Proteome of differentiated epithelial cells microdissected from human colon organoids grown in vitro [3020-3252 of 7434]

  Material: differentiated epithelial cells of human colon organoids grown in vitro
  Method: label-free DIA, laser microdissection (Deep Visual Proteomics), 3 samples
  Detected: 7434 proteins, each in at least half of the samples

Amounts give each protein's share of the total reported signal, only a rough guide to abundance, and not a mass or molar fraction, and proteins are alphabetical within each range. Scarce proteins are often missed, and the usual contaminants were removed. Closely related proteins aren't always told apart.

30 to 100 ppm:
Gene name	Name
AAMDC	Mth938 domain-containing protein
ACAP2	Arf-GAP with coiled-coil, ANK repeat and PH domain-containing protein 2
ACTR1B	Beta-centractin
ADGB	Androglobin
ADH7	All-trans-retinol dehydrogenase [NAD(+)] ADH7
ALCAM	CD166 antigen
AMFR	E3 ubiquitin-protein ligase AMFR
ANKZF1	tRNA endonuclease ANKZF1
AP1M1	AP-1 complex subunit mu-1
ARFGEF2	Brefeldin A-inhibited guanine nucleotide-exchange protein 2
ARHGAP26	Rho GTPase-activating protein 26
ARHGEF18	Rho guanine nucleotide exchange factor 18
ARMT1	Damage-control phosphatase ARMT1
ATAD1	Outer mitochondrial transmembrane helix translocase
ATP6AP2	Renin receptor
ATRIP	ATR-interacting protein
ATXN10	Ataxin-10
ATXN2	Ataxin-2
BACC1	BPTF-associated chromatin complex component 1
BCAR1	Breast cancer anti-estrogen resistance protein 1
BCL2L15	Bcl-2-like protein 15
C11orf68	UPF0696 protein C11orf68
C11orf98	Uncharacterized protein C11orf98
C8orf33	UPF0488 protein C8orf33
CBR3	Carbonyl reductase [NADPH] 3
CBR4	3-oxoacyl-[acyl-carrier-protein] reductase
CCDC25	Coiled-coil domain-containing protein 25
CDH3	Cadherin-3
CEACAM1	Cell adhesion molecule CEACAM1
CEP290	Centrosomal protein of 290 kDa
CETN2	Centrin-2
CFDP1	Craniofacial development protein 1
CHD1L	Chromodomain-helicase-DNA-binding protein 1-like
CLASP2	CLIP-associating protein 2
CLPB	Mitochondrial disaggregase
CNOT10	CCR4-NOT transcription complex subunit 10
COBLL1	Cordon-bleu protein-like 1
COG1	Conserved oligomeric Golgi complex subunit 1
COMMD3	COMM domain-containing protein 3
CTNNA2	Catenin alpha-2
CTPS2	CTP synthase 2
CTR9	RNA polymerase-associated protein CTR9 homolog
CYBA	Cytochrome b-245 light chain
CZIB	CXXC motif containing zinc binding protein
DCDC2	Doublecortin domain-containing protein 2
DCTD	Deoxycytidylate deaminase
DDX50	ATP-dependent RNA helicase DDX50
DIP2B	Disco-interacting protein 2 homolog B
DNAAF2	Protein kintoun
DNAAF5	Dynein axonemal assembly factor 5
DNAJC2	DnaJ homolog subfamily C member 2
DPF2	Zinc finger protein ubi-d4
DPP6	A-type potassium channel modulatory protein DPP6
DTD1	D-aminoacyl-tRNA deacylase 1
ECE1	Endothelin-converting enzyme 1
ECM1	Extracellular matrix protein 1
EFL1	Elongation factor-like GTPase 1
ELMOD2	ELMO domain-containing protein 2
ELP3	Elongator complex protein 3
EMC4	ER membrane protein complex subunit 4
ERCC3	General transcription and DNA repair factor IIH helicase/translocase subunit XPB
EXOC8	Exocyst complex component 8
EXOSC6	Exosome complex component MTR3
EXOSC7	Exosome complex component RRP42
EXOSC8	Exosome complex component RRP43
FADS1	Acyl-CoA (8-3)-desaturase
FAHD2A	Oxaloacetate tautomerase FAHD2A, mitochondrial
FAM107B	Protein FAM107B
FAM114A2	Protein FAM114A2
FAM3C	Protein FAM3C
FAM83B	Protein FAM83B
FBXO22	F-box only protein 22
FCHO2	F-BAR domain only protein 2
FKBP15	FK506-binding protein 15
GATA6	Transcription factor GATA-6
GCHFR	GTP cyclohydrolase 1 feedback regulatory protein
GCNT3	Beta-1,3-galactosyl-O-glycosyl-glycoprotein beta-1,6-N-acetylglucosaminyltransferase 3
GDPD3	Lysophospholipase D GDPD3
GET4	Golgi to ER traffic protein 4 homolog
GOPC	Golgi-associated PDZ and coiled-coil motif-containing protein
GPX3	Glutathione peroxidase 3
GTF3C5	General transcription factor 3C polypeptide 5
GYS1	Glycogen [starch] synthase, muscle
HAT1	Histone acetyltransferase type B catalytic subunit
HEXA	Beta-hexosaminidase subunit alpha
HLA-DQB1	HLA class II histocompatibility antigen, DQ beta 1 chain
HMG20A	High mobility group protein 20A
ISG15	Ubiquitin-like protein ISG15
ITGA5	Integrin alpha-5
KCMF1	E3 ubiquitin-protein ligase KCMF1
KGD4	Alpha-ketoglutarate dehydrogenase component 4
KIAA0319L	Dyslexia-associated protein KIAA0319-like protein
KIF1C	Kinesin-like protein KIF1C
KLF5	Krueppel-like factor 5
KPNA3	Importin subunit alpha-4
KRR1	KRR1 small subunit processome component homolog
L1CAM	Neural cell adhesion molecule L1
LACTB	Serine beta-lactamase-like protein LACTB, mitochondrial
LAMTOR3	Ragulator complex protein LAMTOR3
LARS2	Leucine--tRNA ligase, mitochondrial
LDLR	Low-density lipoprotein receptor
LSM12	Protein LSM12
LUC7L	Putative RNA-binding protein Luc7-like 1
LUM	Lumican
LYAR	Cell growth-regulating nucleolar protein
MAPKAPK2	MAP kinase-activated protein kinase 2
MBD2	Methyl-CpG-binding domain protein 2
MCTP1	Multiple C2 and transmembrane domain-containing protein 1
MMTAG2	Multiple myeloma tumor-associated protein 2
MRPL54	Large ribosomal subunit protein mL54
MRPS15	Small ribosomal subunit protein uS15m
MRPS9	Small ribosomal subunit protein uS9m
MUC5B	Mucin-5B
NARS2	Asparaginyl-tRNA synthetase
NBEAL2	Neurobeachin-like protein 2
NDUFS5	NADH dehydrogenase [ubiquinone] iron-sulfur protein 5
NEK7	Serine/threonine-protein kinase Nek7
NELFA	Negative elongation factor A
NFIC	Nuclear factor 1 C-type
NFS1	Cysteine desulfurase
NNMT	Nicotinamide N-methyltransferase
NOL6	Nucleolar protein 6
NQO2	Ribosyldihydronicotinamide dehydrogenase [quinone]
NRAS	GTPase NRas
NRBP1	Nuclear receptor-binding protein
NSA2	Ribosome biogenesis protein NSA2 homolog
NSD3	Histone-lysine N-methyltransferase NSD3
NUDT16L1	Tudor-interacting repair regulator protein
NUP58	Nucleoporin p58/p45
OGFR	Opioid growth factor receptor
OTULINL	Inactive ubiquitin thioesterase OTULINL
PBRM1	Protein polybromo-1
PC	Pyruvate carboxylase, mitochondrial
PDLIM2	PDZ and LIM domain protein 2
PDS5B	Sister chromatid cohesion protein PDS5 homolog B
PHKB	Phosphorylase b kinase regulatory subunit beta
PHYHIPL	Phytanoyl-CoA hydroxylase-interacting protein-like
PHYKPL	5-phosphohydroxy-L-lysine phospho-lyase
PI4K2B	Phosphatidylinositol 4-kinase type 2-beta
PIH1D1	PIH1 domain-containing protein 1
PLEK2	Pleckstrin-2
PLEKHA1	Pleckstrin homology domain-containing family A member 1
PLEKHA7	Pleckstrin homology domain-containing family A member 7
PLSCR1	Phospholipid scramblase 1
PNKP	Bifunctional polynucleotide phosphatase/kinase
PPFIA1	Liprin-alpha-1
PPIP5K2	Inositol hexakisphosphate and diphosphoinositol-pentakisphosphate kinase 2
PPP1R21	Protein phosphatase 1 regulatory subunit 21
PPP2R5E	Serine/threonine-protein phosphatase 2A 56 kDa regulatory subunit epsilon isoform
PPP4C	Serine/threonine-protein phosphatase 4 catalytic subunit
PRPS1	Ribose-phosphate pyrophosphokinase 1
PRRC2A	Protein PRRC2A
PRXL2B	Prostamide/prostaglandin F synthase
PSMB10	Proteasome subunit beta type-10
PTGR3	Prostaglandin reductase 3
PTRH2	Peptidyl-tRNA hydrolase 2, mitochondrial
PTRHD1	Putative peptidyl-tRNA hydrolase PTRHD1
PUS7	Pseudouridylate synthase 7 homolog
PYGM	Glycogen phosphorylase, muscle form
QPCTL	Glutaminyl-peptide cyclotransferase-like protein
RAB3GAP1	Rab3 GTPase-activating protein catalytic subunit
RAB9A	Ras-related protein Rab-9A
RASA1	Ras GTPase-activating protein 1
RBBP9	Serine hydrolase RBBP9
RBCK1	RanBP-type and C3HC4-type zinc finger-containing protein 1
RBP3	Retinol-binding protein 3
RFC4	Replication factor C subunit 4
RIOX1	Ribosomal oxygenase 1
RNF114	E3 ubiquitin-protein ligase RNF114
RNF214	RING finger protein 214
RPA3	Replication protein A 14 kDa subunit
RPP30	Ribonuclease P protein subunit p30
RPS6KB1	Ribosomal protein S6 kinase beta-1
RRP1B	Ribosomal RNA processing protein 1 homolog B
SAMHD1	Deoxynucleoside triphosphate triphosphohydrolase SAMHD1
SCAF8	SR-related and CTD-associated factor 8
SCAMP2	Secretory carrier-associated membrane protein 2
SELENOO	Protein adenylyltransferase SelO, mitochondrial
SETD1B	Histone-lysine N-methyltransferase SETD1B
SETD3	Actin-histidine N-methyltransferase
SIRT5	NAD-dependent protein deacylase sirtuin-5, mitochondrial
SKIC3	Superkiller complex protein 3
SLC25A12	Electrogenic aspartate/glutamate antiporter SLC25A12, mitochondrial
SLC30A7	Zinc transporter 7
SMC2	Structural maintenance of chromosomes protein 2
SMPD4	Sphingomyelin phosphodiesterase 4
SNRPC	U1 small nuclear ribonucleoprotein C
SNX15	Sorting nexin-15
SP100	Nuclear autoantigen Sp-100
SPATS2L	SPATS2-like protein
SPEN	Msx2-interacting protein
SPRYD4	SPRY domain-containing protein 4
SRPK2	SRSF protein kinase 2
STAM	Signal transducing adapter molecule 1
SYMPK	Symplekin
SYNPO2	Synaptopodin-2
TAP1	Antigen peptide transporter 1
TAP2	Antigen peptide transporter 2
TBC1D17	TBC1 domain family member 17
TBC1D22A	TBC1 domain family member 22A
TBC1D9B	TBC1 domain family member 9B
TBCE	Tubulin-specific chaperone E
TGOLN2	Trans-Golgi network integral membrane protein 2
THOC1	THO complex subunit 1
THOC5	THO complex subunit 5
TMEM126A	Transmembrane protein 126A
TMEM132A	Transmembrane protein 132A
TOR1AIP2	Torsin-1A-interacting protein 2
TRIP12	E3 ubiquitin-protein ligase TRIP12
TSC22D1	TSC22 domain family protein 1
TTC19	Tetratricopeptide repeat protein 19, mitochondrial
TUBGCP2	Gamma-tubulin complex component 2
TVP23C	Golgi apparatus membrane protein TVP23 homolog C
UBA5	Ubiquitin-like modifier-activating enzyme 5
UBE3C	Ubiquitin-protein ligase E3C
UBXN4	UBX domain-containing protein 4
URB1	Nucleolar pre-ribosomal-associated protein 1
UTP6	U3 small nucleolar RNA-associated protein 6 homolog
VMP1	Vacuole membrane protein 1
VPS51	Vacuolar protein sorting-associated protein 51 homolog
VTI1B	Vesicle transport through interaction with t-SNAREs homolog 1B
WDR33	pre-mRNA 3' end processing protein WDR33
WDR36	WD repeat-containing protein 36
WDR82	WD repeat-containing protein 82
YY1	Transcriptional repressor protein YY1
ZC3H14	Zinc finger CCCH domain-containing protein 14
ZC3H18	Zinc finger CCCH domain-containing protein 18
ZMYM2	Zinc finger MYM-type protein 2
ZNF148	Zinc finger protein 148
ZNF622	Cytoplasmic 60S subunit biogenesis factor ZNF622
ZNF638	Zinc finger protein 638
ZW10	Centromere/kinetochore protein zw10 homolog
ZZEF1	Zinc finger ZZ-type and EF-hand domain-containing protein 1